# P01851, T-cell receptor beta-2 chain C region, Mus musculus

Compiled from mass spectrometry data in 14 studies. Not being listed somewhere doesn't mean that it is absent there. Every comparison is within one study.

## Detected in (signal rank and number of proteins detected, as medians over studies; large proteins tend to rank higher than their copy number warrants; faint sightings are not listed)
• T cells | rank 1800 of 7400 (1 study)
• naive CD8+ T cells | rank 1700 of 4700 (2 studies, 1400 to 2100)
• cytotoxic T cells | rank 2400 of 6800 (3 studies, 2200 to 3100)
• CD8+ T cells | rank 2700 of 6700 (5 studies, 920 to 3300)
• T-cell blasts | rank 2100 of 4100 (1 study)

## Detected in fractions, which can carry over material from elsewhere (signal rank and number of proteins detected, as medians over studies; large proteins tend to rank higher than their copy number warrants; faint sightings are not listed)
• T-cell blasts, T-cell immunological synaptosomes | rank 130 of 3300 (1 study)
• T-cell blasts, exosomes | rank 220 of 3100 (1 study)
• cytotoxic T cells, extracellular vesicles | rank 210 of 1500 (1 study)

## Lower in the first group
• mouse CD8 T cells activated and expanded in culture for 8 days | Dot1l knockout vs wild type | 1.7x (n=4)
• mouse CD8 T cells activated and expanded in culture for 8 days | SGC-0946 vs DMSO | 1.6x (n=4)
• in vitro activated cytotoxic T lymphocytes from mouse, maintained in IL-2 | cycloheximide vs none, during 4.5 h anti-CD3 restimulation, wild type | 1.9x (n=4)
• inguinal white adipose tissue of adult male C57BL/6J mice | high-fat diet-induced obesity vs chow-fed control | 2x (n=5)

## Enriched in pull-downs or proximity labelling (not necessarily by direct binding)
• streptavidin pull-downs of biotin-tagged proteins from OT-1 CD8+ T cells on DNA tension probe surfaces presenting pMHC N4 | lock-HRP conjugate vs unlinked lock and HRP mixture, on pMHC N4 probes | 2.9x (n=3)

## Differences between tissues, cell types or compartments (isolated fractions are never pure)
• Mus musculus T-cell blasts | TIS vs parental cell lysate | 120x higher (n=3)
• Mus musculus T-cell blasts | exosomes vs parental cell lysate | 77x higher (n=3)
• Mus musculus T-cell blasts | TIS vs parental cell lysate | 94x higher (n=3)
• Mus musculus T-cell blasts | exosomes vs parental cell lysate | 25x higher (n=3)